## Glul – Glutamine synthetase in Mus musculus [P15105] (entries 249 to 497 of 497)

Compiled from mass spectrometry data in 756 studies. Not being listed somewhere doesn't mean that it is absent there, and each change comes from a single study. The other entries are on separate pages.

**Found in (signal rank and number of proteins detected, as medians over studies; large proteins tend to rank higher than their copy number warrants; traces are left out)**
- activated B cells: rank 4000 of 7800 (2 studies, 3800 to 4200)
- B16-F10 cells: rank 4100 of 7400 (1 study)
- tenocytes: rank 3800 of 6200 (1 study)
- CD4+ T cells: rank 4000 of 7100 (7 studies, 1200 to 4300)
- B cells: rank 4100 of 7000 (2 studies, 4000 to 4100)
- MutuDC cells: rank 4000 of 6400 (1 study)
- LM3 cells: rank 3800 of 5800 (1 study)
- blood progenitor cells: rank 4600 of 8300 (1 study)
- hepatoma cells: rank 4900 of 8600 (1 study)
- E0771 cells: rank 4200 of 6000 (1 study)
- cardiac outflow tract: rank 4200 of 6200 (1 study)
- cytotoxic T cells: rank 4400 of 6600 (1 study)

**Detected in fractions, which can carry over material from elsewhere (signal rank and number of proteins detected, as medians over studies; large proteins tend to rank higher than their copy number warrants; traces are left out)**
- retina outer nuclear layer, outer nuclear layer: rank 7 of 3200 (1 study)
- cortical neurons, membranes: rank 9 of 1900 (1 study)
- hippocampus, cytosol: rank 20 of 7800 (1 study)
- cerebral cortex, cytosol: rank 23 of 8200 (1 study)
- liver, nuclear extract: rank 32 of 6500 (1 study)
- liver, membranes: rank 33 of 3500 (1 study)
- liver, post-nuclear supernatant: rank 35 of 3800 (1 study)
- hippocampus, P2 membrane fraction: rank 39 of 2900 (1 study)
- hippocampus, soluble fraction: rank 29 of 1500 (1 study)
- brain, synaptoneurosomes: rank 54 of 4300 (1 study)
- inferior colliculus, synaptosome-enriched P2 fraction: rank 57 of 4700 (1 study)
- brain and spinal cord, myelin: rank 65 of 4400 (1 study)
- synaptosomes: rank 53 of 2300 (2 studies, 45 to 61)
- retina, membranes: rank 58 of 2600 (2 studies, 16 to 100)
- liver, extracellular vesicles: rank 42 of 1400 (1 study)
- cerebral cortex, synaptosomes: rank 95 of 6400 (2 studies, 23 to 170)
- liver, cytoplasm: rank 110 of 6600 (1 study)
- hippocampus, synaptosomes: rank 82 of 3900 (6 studies, 21 to 170)
- retina photoreceptor segments, photoreceptor segments: rank 73 of 3000 (1 study)
- brain, myelin: rank 37 of 640 (5 studies, 20 to 100)
- striatum, synaptosomes: rank 130 of 7800 (1 study)
- cerebellum, synaptic membranes: rank 94 of 3000 (1 study)
- striatum, crude synaptosomes: rank 50 of 830 (1 study)
- hippocampus, FACS-sorted mossy fiber synaptosomes: rank 89 of 2400 (1 study)
- spinal cord, insoluble fraction: rank 110 of 3800 (1 study)
- hippocampus, plaque penumbra 2: rank 41 of 440 (1 study)
- brain, synaptic vesicles: rank 110 of 3100 (1 study)
- hippocampus, plaque penumbra 1: rank 41 of 360 (1 study)
- striatum, synaptic membranes: rank 120 of 2700 (2 studies, 63 to 170)
- hippocampus, senile plaques: rank 36 of 250 (1 study)
- brain, synaptosomes: rank 98 of 1800 (1 study)
- brain, extracellular vesicles: rank 83 of 1300 (5 studies, 19 to 180)
- striatum synaptosomes, synaptosomes: rank 120 of 2500 (1 study)
- prefrontal cortex, synaptic membranes: rank 130 of 3100 (1 study)
- cerebral cortex, synaptoneurosomes: rank 180 of 5500 (2 studies, 160 to 200)
- brain, mitochondria: rank 130 of 2400 (3 studies, 69 to 280)
- brain, membranes: rank 160 of 3700 (4 studies, 19 to 210)
- hippocampus, synaptic membranes: rank 140 of 2900 (1 study)
- bronchoalveolar lavage fluid, extracellular vesicles: rank 52 of 330 (1 study)
- gonadal white adipocytes, culture medium: rank 290 of 6900 (1 study)
- cerebral cortex, synaptic fraction: rank 150 of 1700 (1 study)
- forebrain, integral membranes: rank 170 of 1900 (1 study)
- kidney, nuclear extract: rank 340 of 7200 (1 study)
- brain microvessels, microvascular fragments: rank 400 of 9100 (1 study)
- liver, mitochondria: rank 210 of 2000 (3 studies, 62 to 230)
- cortical cultures, culture medium (Mus musculus with Human alphaherpesvirus 1): rank 250 of 2600 (1 study)
- brain, ribosomes: rank 90 of 340 (1 study)
- brain, peptide fraction (molecular weight cut-off filtrate): rank 130 of 630 (1 study)
- cortical cultures, culture medium: rank 280 of 2500 (1 study)
- brain, nucleus: rank 240 of 1600 (2 studies, 25 to 450)
- striatum, extracellular vesicles: rank 190 of 790 (1 study)
- striatum, synaptic mitochondria: rank 250 of 1000 (1 study)
- astrocytes, culture medium: rank 460 of 3400 (1 study)
- MIN6 cells, culture medium: rank 260 of 1100 (1 study)
- brown adipose tissue, mitochondria: rank 290 of 1200 (3 studies, 110 to 770)
- skeletal muscle, cytosol: rank 320 of 1500 (1 study)
- prostate dorsolateral lobe, extracellular matrix: rank 300 of 1200 (1 study)
- testis, 80S ribosomes: rank 320 of 1400 (1 study)
- cerebral cortex, synaptic membranes: rank 300 of 1100 (1 study)
- MIN6 cells, extracellular vesicles: rank 310 of 1100 (1 study)
- hippocampus, autophagic vesicles: rank 420 of 1800 (1 study)
- lung, nuclear extract: rank 890 of 7400 (1 study)
- liver, nucleus: rank 570 of 2800 (1 study)
- brown adipocytes, mitochondria: rank 640 of 3200 (1 study)
- 8661 pancreatic cancer cells, culture medium: rank 630 of 2600 (1 study)
- skeletal muscle, soluble fraction: rank 710 of 3100 (1 study)
- primary hepatocytes, culture medium: rank 760 of 2900 (1 study)
- frontal cortex, synaptosomes: rank 840 of 3100 (1 study)
- bone marrow neutrophils, neutrophil extracellular traps (Mus musculus with SFTS virus): rank 970 of 4200 (1 study)
- cortical neuron soma, soma: rank 1300 of 5800 (1 study)
- brain endothelial cells, extracellular vesicles: rank 1200 of 4900 (1 study)
- cancer-associated fibroblasts, culture medium: rank 1000 of 3400 (1 study)
- gastrocnemius muscle, soluble fraction: rank 1200 of 4300 (1 study)
- bone marrow neutrophils, neutrophil extracellular traps: rank 1200 of 4600 (1 study)
- heart left ventricle, soluble fraction: rank 1600 of 5500 (1 study)
- C2C12 cells, cytoplasm: rank 1700 of 6900 (1 study)
- embryonic stem cells, chromatin: rank 2300 of 7900 (1 study)

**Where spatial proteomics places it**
- cytoplasm: liver

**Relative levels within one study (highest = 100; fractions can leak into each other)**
- telencephalon 100, liver 90, cerebellum 74, kidney 45, down to spleen 31
- brain 100, liver 87, kidney 17
- kidney 100, lung 24, spleen 17, thymus 15
- morula 100, 8-cell embryo 77, 4-cell embryo 64, blastocyst 51, down to MII oocytes 7
- tendon 100, skeletal muscle 20, muscle-tendon junction 16
- microglia 100, cultured microglia 21, BV-2 cells 2
- liver 100, brain 97, kidney 19
- brain 100, subcutaneous white adipose tissue 93, gonadal adipose tissue 92, stomach 42, down to small intestine 2
- dorsal spinal cord 100, dorsal root ganglion 28, sciatic nerve 16, paw skin 7
- fractions of neural stem cells: cytosol 100, whole 51, nucleus 14
- retina 100, rod photoreceptors 71, cone photoreceptors 26
- fractions of 4T1 cells: 2800 g pellet 100, large extracellular vesicles 47, small extracellular vesicles 36, motile vesicles 25, down to blebbisomes 12

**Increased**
- trametinib plus nintedanib (3 days) vs untreated — secreted proteins in concentrated culture supernatant of mouse 9091 pancreatic cancer cells — 4.7-fold (n=3)
- angiotensin II infusion vs saline — aorta segments of adult male Apoe-/- mice — 2-fold (n=48)
- angiotensin II infusion vs saline — aorta segments of adult male Ldlr-/- mice — 2.4-fold (n=48)
- blastocyst vs full-grown oocyte — blastocysts from C57BL/6J female x PWK/PhJ male mice, cultured in vitro from 8-cell embryos vs full-grown oocytes of C57BL/6J female mice — quantified only in Blastocyst (n=2)
- mTOR inhibitor (5 days) vs normal E4.5 — single pre-implantation mouse embryos — 2-fold (n=4)
- LPS plus dexamethasone vs LPS alone (24 h) — bone marrow-derived macrophages differentiated in vitro with M-CSF from C57BL/6J mice — 4.6-fold (n=4)
- 4 weeks vs 1 week of age — brain of C57BL/6J mice — 6.1-fold (n=9)
- Psme3 siRNA vs control luciferase siRNA — mouse C2C12 myoblast cells — 1.6-fold (n=2)
- Pex2 knockout vs control — cerebellum of 10-day-old mice — 1.7-fold (n=5)
- EGF + bFGF vs bFGF alone (10-day culture) — astrocytes cultured from postnatal cerebral cortex of C57BL/6J mice — 1.5-fold (n=4)
- 24 h of epiblast-like cell induction vs untreated — mouse embryonic stem cells (E14TG2a) differentiated towards epiblast-like cells — 2-fold (n=4)
- 2iL to serum/LIF for 1 day vs 2iL — mouse E14Tg2a embryonic stem cells — 1.6-fold (n=3)
- CHIR99021 only (PD0325901 withdrawn) for 1 day vs 2iL — mouse E14Tg2a embryonic stem cells — 2.4-fold (n=3)
- CHIR99021 only (PD0325901 withdrawn) for 3 days vs 2iL — mouse E14Tg2a embryonic stem cells — 2.1-fold (n=3)
- epiblast-like cells (48 h differentiation) vs naive embryonic stem cells, both wild type — epiblast-like cells differentiated for 48 h from mouse J1 embryonic stem cells vs naive mouse J1 embryonic stem cells cultured in 2i/LIF — 2.9-fold (n=3)
- 0.3 µM remdesivir plus 6 µM ivermectin vs infected DMSO control — mouse H2.35 liver epithelial cells — 2.9-fold (n=3)
- remdesivir plus ivermectin vs 0.3 µM remdesivir alone, both infected — mouse H2.35 liver epithelial cells — 2.3-fold (n=3)
- cardiac-specific Cox10 knockout vs wild type — heart of young mice — 2.3-fold (n=5)
- cardiomyocyte Rhot1/2 knockout vs control, at 4 weeks of age — left ventricular heart tissue of mice with cardiomyocyte-selective Rhot1/2 deletion or controls — 1.6-fold (n=6)
- 4 weeks vs 1 week of age — kidney of C57BL/6J mice — 4.7-fold (n=10)
- late 2-cell embryo vs late 1-cell embryo — mouse oocytes and preimplantation embryos — 3.9-fold (n=3)
- postnatal day 30 vs postnatal day 1, wild type — whole lenses of postnatal day 30 C57BL/6J mice vs whole lenses of postnatal day 1 C57BL/6J mice — 1.8-fold (n=3)
- AML1-ETO-driven vs MLL-AF9-driven leukemia — leukemia stem cell-enriched GFP+Kit+ bone marrow cells from mice transplanted with LSK cells transduced with an oncogene — quantified only in AML1-ETO (n=4)
- NPLC0393 vs no NPLC0393, both with CCl4 — liver of male C57BL/6 mice — 5.6-fold (n=3)
- 4 weeks vs 1 week of age — liver of C57BL/6J mice — 2.8-fold (n=10)
- p62 S351A knock-in vs p62 wild type, both with hepatocyte Atg7 knockout — cytoplasmic fraction of livers from 3-month-old C57BL/6 mice — 4.5-fold
- p62 T352A knock-in vs p62 wild type, both with hepatocyte Atg7 knockout — cytoplasmic fraction of livers from 3-month-old C57BL/6 mice — 6.1-fold
- HCC recurrence vs no recurrence — distant normal liver tissue of mice with hepatocellular carcinoma — 1.8-fold (n=7)
- 32 °C vs 37 °C, both in 350 mOsm/l medium — quiescent primary lung fibroblasts from mice, grown to confluence in culture — 2.5-fold (n=2)
- IL-4 vs untreated — cultured primary mouse mast cells — 1.6-fold (n=4)
- IgE and IL-4 vs untreated — cultured primary mouse mast cells — 1.6-fold (n=4)
- IgE and IL-33 vs untreated — cultured primary mouse mast cells — 1.9-fold (n=4)
- IL-4 and IL-33 vs untreated — cultured primary mouse mast cells — 1.9-fold (n=4)
- IgE, IL-4 and IL-33 vs untreated — cultured primary mouse mast cells — 2.2-fold (n=4)
- APP NL-G-F knock-in vs wild type, 12 months old — CD11b-positive microglia isolated from cerebrum of mice — 1.6-fold (n=3)
- P0 vs E17 — neocortex lysate of CD-1 mice — 2.6-fold (n=3)
- hormone pellet (8 weeks) vs untreated — prostate tissue of mice — 2-fold (n=7)
- Mfn2 knockout vs control, at 8 weeks — YFP-high sorted Purkinje neurons of mice — 2.3-fold (n=3)
- round spermatids vs late diplotene spermatocytes — sorted male germ cells from mouse testis — 75-fold (n=3)
- C26 cancer cachexia vs saline-injected control — myofibrillar fraction of gastrocnemius muscle of male CD2F1 mice — 1.8-fold (n=6)
- cold (5 °C) vs thermoneutral (30 °C), 3 weeks — subcutaneous white adipose tissue of male C57BL/6J mice — 2.6-fold (n=5)
- corneal abrasion (18 h) vs basal, in Pax6+/+ mice — tears of adult female mice — 2.5-fold (n=5)
- Mov10l1 conditional knockout vs littermate control — testes of adult mice — 1.9-fold (n=5)
- NHWD870 (4 mg/kg, 3 weeks) vs untreated — testis of six-week-old male C57 mice — 1.4-fold (n=3)

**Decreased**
- Lactobacillus reuteri lysate vs untreated, day 8 of differentiation — 3T3-L1 adipocytes differentiated in culture — 3.8-fold (n=4)
- Myc knockout vs control — splenic follicular B cells from mice, sorted and activated in culture with anti-IgM and IL-4 for 24 h — 1.6-fold (n=3)
- activated vs naive — primary B cells from mouse lymph nodes — 1.7-fold (n=3)
- anti-CD40 + IL-4 (40 h) vs naive — B cells purified from lymph nodes of adult C57BL/6 mice — 1.6-fold (n=3)
- anti-IgM (40 h) vs naive — B cells purified from lymph nodes of adult C57BL/6 mice — 1.7-fold (n=3)
- FOXO inhibitor vs none, both under mTOR inhibitor for 2 days — single pre-implantation mouse embryos — 1.8-fold (n=5)
- FOXO inhibitor vs none, both under mTOR inhibitor for 5 days — single pre-implantation mouse embryos — 2.6-fold (n=4)
- CPT1 inhibitor vs none, both under mTOR inhibitor for 5 days — single pre-implantation mouse embryos — 2.6-fold (n=4)
- FOXO inhibitor vs none, both with L-carnitine under mTOR inhibitor for 2 days — single pre-implantation mouse embryos — 1.8-fold (n=4)
- FOXO inhibitor vs none, both with L-carnitine under mTOR inhibitor for 5 days — single pre-implantation mouse embryos — 1.7-fold (n=5)
- Compound 27 Elovl1 inhibitor (5 days) vs vehicle — cytoplasmic fraction of bone marrow cells from INR leukemic mice co-cultured with bone marrow endothelial cells — 1.7-fold (n=3)
- LPS (10 ng/ml, 24 h) vs untreated — bone marrow-derived macrophages differentiated in vitro with M-CSF from C57BL/6J mice — 1.6-fold (n=4)
- Candida albicans infection (5 days) vs PBS injection — flow-sorted bone marrow neutrophils of adult mice — 2.2-fold (n=3)
- cold (6 °C) for 24 h vs thermoneutrality (30 °C) — crude mitochondrial fraction from brown adipose tissue of adult mice — 2-fold (n=3)
- high-fat diet vs normal chow diet — interscapular brown adipose tissue of mice — 2.4-fold (n=4)
- 12 weeks high-fat diet vs chow diet, in wild type — brown adipose tissue of mice — 1.8-fold (n=4)
- CD3/CD28 stimulation for 48 h vs not stimulated, Foxk1 knockout — CD8+ T cells from wild-type mice — 3.5-fold (n=4)
- neonatal vs normal-hearing adult — cochleae of male BALB/c mice vs cochleae of adult male BALB/c mice — 68-fold (n=3)
- wild-type C. rodentium-attached cells (6 dpi) vs uninfected — EpCAM+ colonic epithelial cells sorted from distal colon of C57BL/6 mice — 2.5-fold (n=3)
- CRM12 C. rodentium-attached cells (6 dpi) vs uninfected — EpCAM+ colonic epithelial cells sorted from distal colon of C57BL/6 mice — 2.1-fold (n=3)
- Usp30 knockout vs wild type, IL-2 maintained — in vitro activated cytotoxic T lymphocytes from mouse, maintained in IL-2 — 1.7-fold (n=4)
- Usp30 knockout vs wild type, both restimulated with anti-CD3 for 4.5 h — in vitro activated cytotoxic T lymphocytes from mouse, maintained in IL-2 — 1.9-fold (n=4)
- CYLD-deficient vs wild-type, day 3 of reprogramming — mouse embryonic fibroblasts and early iPSC colonies during reprogramming with Yamanaka factors — 1.7-fold (n=3)
- XO vs XX wild type — female 1.8 XX mouse embryonic stem cells — 1.7-fold (n=6)
- 2i + LIF medium vs serum + LIF medium — 46C mouse embryonic stem cells — 3-fold (n=2)
- mTOR inhibitor (48 h) vs untreated — mouse E14 embryonic stem cells — 1.6-fold (n=3)
- 50 nM rapamycin (40 h) vs DMSO in control cells — mouse EPP2 pancreatic cancer cells with doxycycline-induced Cas9 — 1.5-fold (n=5)
- medium from Atg7 knockout adipocytes vs medium from wild type adipocytes, both on high-fat diet — medium conditioned for 24 h by gonadal white adipose tissue adipocytes from high-fat-diet-fed mice — 1.5-fold (n=4)
- Sindbis-eGFP vector (72 h) vs PBS injection — organotypic hippocampal slice cultures from C57BL/6 mouse pups — 2-fold (n=6)
- Kras G12D induction (doxycycline 24 h) vs uninduced — organic phase (non-RNA-bound) protein fraction (OOPS) of mouse iKras pancreatic ductal adenocarcinoma cells — 2.6-fold (n=8)
- Kras G12D induction (doxycycline 24 h) vs uninduced — mouse iKras pancreatic ductal adenocarcinoma cells — 2.3-fold (n=2)
- wild-type Citrobacter rodentium infection vs uninfected — intestinal epithelial cells isolated from the colon of mice — 2.1-fold (n=2)
- unilateral ureteral obstruction vs sham operation — kidney of adult mice — 3.8-fold (n=5)
- high-fat diet vs standard diet, in wild-type mice — kidney of adult mice — 1.7-fold (n=4)
- ischemia-reperfusion injury vs sham, both on control diet — kidney of male mice — 1.7-fold (n=3)
- ischemia-reperfusion injury vs sham, both on methionine-deprived diet — kidney of male mice — 1.6-fold (n=3)
- liver-specific Uox knockout vs control — kidney of mice with hepatocyte-specific Uox deletion and control mice — 1.6-fold (n=6)
- DEN-induced tumor vs saline-treated liver — mitochondria isolated from liver of adult C3H/HeJ mice — 12-fold (n=8)
- DEN-induced tumor vs nontumor tissue of DEN-treated mice — mitochondria isolated from liver of adult C3H/HeJ mice — 9.8-fold (n=9)
- Apc/Smad4 intestinal cancer cachexia vs wild-type littermates, females — liver of C57BL/6N-background mice — 1.5-fold (n=2)
- CCl4 vs olive oil control — liver of male C57BL/6 mice — 13-fold (n=3)
- MYC-driven hepatocellular carcinoma (MYC on) vs normal liver (MYC off) — liver of LAP-tTA/tetO-MYC mice — 2.9-fold (n=9)
- NRF1 knockout vs control — liver of adult C57BL/6 mice — 2.3-fold (n=12)
- IMT vs vehicle, both on a chow diet — liver tissue of adult male C57BL/6N mice on a chow diet — 2-fold (n=3)
- hepatocyte Tsc1 knockout with RagA GTP vs wild type — livers of adult female mice after 24 h fasting — 2.6-fold (n=4)
- Suox knockout vs wild type — liver of mice — 2.5-fold (n=5)
- liver-specific Lonp1 knockout vs wild type — liver of mice — 1.6-fold (n=3)
- hepatocyte-specific Atg7 knockout vs control — cytoplasmic fraction of livers from 3-month-old C57BL/6 mice — 6.7-fold
- long-acting glucagon analogue vs vehicle, chow diet — liver of mice — 4.4-fold (n=4)
- long-acting glucagon analogue vs vehicle, wild type on high-fat diet — liver of mice — 2.5-fold (n=4)
- Neisseria OMVs (50 µg/mL, 24 h) vs PBS — mouse macrophages in culture — 1.8-fold (n=3)
- LPS (100 ng/ml, 24 h) vs untrained — macrophages differentiated in culture from mouse Hoxb8 progenitors with M-CSF — 2-fold (n=4)
- poly(I:C) (10 µg/ml, 24 h) vs untrained — macrophages differentiated in culture from mouse Hoxb8 progenitors with M-CSF — 2.3-fold (n=4)
- low arginine vs normal arginine medium, both with GCN2iB — mouse MBEC4 brain microvascular endothelial cells — 1.6-fold (n=3)
- postnatal day 15 vs day 10 — oocytes isolated from mouse ovaries — 1.6-fold (n=6)
- 24 h 2D culture of primary hepatocytes vs whole liver — primary hepatocytes isolated from liver of adult male C57BL/6NTac mice and 2D-cultured vs liver of adult male C57BL/6NTac mice — 1.6-fold (n=8)
- IFN-γ and LPS (24 h) vs untreated — mouse RAW264.7 macrophage cell line — 7-fold (n=3, technical repeats)
- Oat knockout vs heterozygous — retina of Oat mutant mouse line — 3-fold (n=4)
- p300/CBP double knockout (day 3) vs wild type — tibialis anterior skeletal muscle of adult mice — 1.6-fold (n=3)
- p300/CBP double knockout (day 5) vs wild type — tibialis anterior skeletal muscle of adult mice — 1.9-fold (n=3)
- zygotene vs leptotene spermatocytes — sorted male germ cells from mouse testis — 6.3-fold (n=3)
- activated (CD11a-positive) vs control (CD11a-negative) CD4+ T cells, in wild-type mice — flow-sorted splenic CD4+ T cells from Plasmodium chabaudi-infected mice at day 6 of infection — 2.5-fold (n=3)
- activated (CD11a-positive) vs control (CD11a-negative) CD4+ T cells, in P2rx7 knockout mice — flow-sorted splenic CD4+ T cells from Plasmodium chabaudi-infected mice at day 6 of infection — 3.7-fold (n=3)
- human aromatase overexpression (AROM+) vs wild type — testis of 11-month-old male mice — 1.8-fold (n=3)

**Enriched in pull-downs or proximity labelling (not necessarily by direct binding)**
- astrocyte TurboID pull-down vs tdTomato control pull-down, both LPS-injected — streptavidin pull-downs of biotinylated proteins from cortex of adult mice with astrocyte-specific AAV expression — 4.9-fold (n=3)
- anti-gephyrin antibody 3B11 pull-down vs control IgG pull-down — pull-downs with anti-gephyrin or control binders from cortex and hippocampus lysates of adult C57BL/6J mice vs pull-downs with control IgG from cortex and hippocampus lysates of adult C57BL/6J mice — 7.4-fold (n=3, technical repeats)
- anti-gephyrin DARPin-hFc 27F3 pull-down vs control DARPin E3_5-hFc pull-down — pull-downs with anti-gephyrin or control binders from cortex and hippocampus lysates of adult C57BL/6J mice — quantified only in DARPin 27F3 (n=3, technical repeats)
- anti-gephyrin DARPin-hFc 27G2 pull-down vs control DARPin E3_5-hFc pull-down — pull-downs with anti-gephyrin or control binders from cortex and hippocampus lysates of adult C57BL/6J mice — quantified only in DARPin 27G2 (n=3, technical repeats)
- Aldh1l1-TurboID astrocyte pull-down vs no-TurboID control pull-down — streptavidin pull-downs from cortex of adult mice — 19-fold (n=5)
- anti-CerS2 immunoprecipitation from wild-type vs CerS2-null liver — anti-CerS2 immunoprecipitates from liver of mice — 12-fold (n=9)

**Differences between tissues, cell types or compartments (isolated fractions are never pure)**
- MDVs vs parental mitochondria, PINK1 wild-type — Mus musculus brain — 2.6-fold lower (n=3)
- MDVs vs parental mitochondria, PINK1 knockout — Mus musculus brain — 2.2-fold lower (n=3)
- pericentric heterochromatin vs whole nuclei, brain — Mus musculus brain — 11-fold lower (n=3)
- brain capillary fraction vs whole brain lysate — Mus musculus — 4.6-fold lower (n=4)
- isolated brain endothelial cells vs full brain tissue — Mus musculus — 5.5-fold lower (n=4)
- GFP-positive interneurons vs GFP-negative cells, both from sham mice — Mus musculus — 6.7-fold lower (n=6)
- GFP-positive interneurons vs GFP-negative cells, both sham — Mus musculus — 3.9-fold lower (n=6)
- distal vs proximal colon epithelium — Mus musculus — 3.1-fold higher (n=4)
- dorsal spinal cord vs dorsal root ganglia — Mus musculus — 3.5-fold higher (n=6)
- kidney vs brain — Mus musculus — 5.9-fold lower (n=2)
- kidney vs brain — Mus musculus — 5.2-fold lower (n=2)
- kidney vs liver, ZT4 — Mus musculus nuclear extract — 8.2-fold lower (n=3)
- kidney vs liver, ZT7 — Mus musculus nuclear extract — 9-fold lower (n=3)
- kidney vs liver, ZT10 — Mus musculus nuclear extract — 7.5-fold lower (n=3)
- left atrium vs left ventricle — heart tissue of mice — 3.1-fold lower (n=3)
- lobule layer 8 vs lobule layer 1 — hepatocytes sorted by CD73 and E-cadherin from mouse liver — 690-fold lower (n=5)
- liver vs kidney — Mus musculus — 2-fold higher (n=4)
- pericentric heterochromatin vs whole nuclei, liver — Mus musculus liver — 53-fold lower (n=3)
- lung vs kidney — Mus musculus — 4.4-fold lower (n=3)
- lung vs liver — Mus musculus membranes — 140-fold lower (n=3)
- lung vs liver, ZT7 — Mus musculus nuclear extract — 38-fold lower (n=3)
- lung vs liver, ZT10 — Mus musculus nuclear extract — 54-fold lower (n=3)
- nucleus vs whole cell input — mouse neural stem cells — 3.7-fold lower (n=4)
- nucleus vs cytosol — mouse neural stem cells — 7.5-fold lower (n=4)
- outer nuclear layer vs photoreceptor segments, in control mice — Mus musculus — 5.5-fold higher (n=6)
- telencephalon vs cerebellum — Mus musculus — 1.3-fold higher (n=4)
- tendon vs central muscle — soleus muscle of mice, dissected into parts — 5-fold higher (n=4)
- tendon vs muscle-tendon junction — soleus muscle of mice, dissected into parts — 5.8-fold higher (n=4)

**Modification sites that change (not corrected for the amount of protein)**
- S19 phosphorylation (P15105): long-acting glucagon analogue vs vehicle, wild type on high-fat diet — liver of mice — 3.3-fold lower (n=4)
- S343 phosphorylation (P15105): dexamethasone vs untreated, both insulin-stimulated — mouse 3T3-L1 adipocytes differentiated in culture — 13-fold higher (n=4)
- S343 phosphorylation (P15105): dexamethasone vs untreated, both unstimulated — mouse 3T3-L1 adipocytes differentiated in culture — 12-fold higher (n=4)
- T328 phosphorylation (P15105): TrkC D240A;D242A knock-in vs wild type — hippocampus of 4-week-old mice — 1.4-fold lower (n=4)
- T352 phosphorylation (P15105): dexamethasone vs untreated, both unstimulated — mouse 3T3-L1 adipocytes differentiated in culture — 5.3-fold higher (n=4)